Title: Felis catus IDH2 (Isocitrate dehydrogenase)

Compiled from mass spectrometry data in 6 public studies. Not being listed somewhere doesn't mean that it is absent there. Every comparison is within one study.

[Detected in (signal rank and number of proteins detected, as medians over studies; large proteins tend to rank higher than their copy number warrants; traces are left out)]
- heart: rank 12 of 530 (1 study)
- renal medulla: rank 130 of 2400 (1 study)
- renal cortex: rank 160 of 2600 (1 study)
- skeletal muscle: rank 220 of 2100 (1 study)
- brain: rank 260 of 1300 (1 study)
- oocytes: rank 740 of 3200 (1 study)
- connective tissue: rank 1200 of 1800 (1 study)

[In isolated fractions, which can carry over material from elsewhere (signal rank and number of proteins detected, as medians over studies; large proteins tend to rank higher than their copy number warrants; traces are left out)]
- kidney, amyloid fibril extract: rank 110 of 390 (1 study)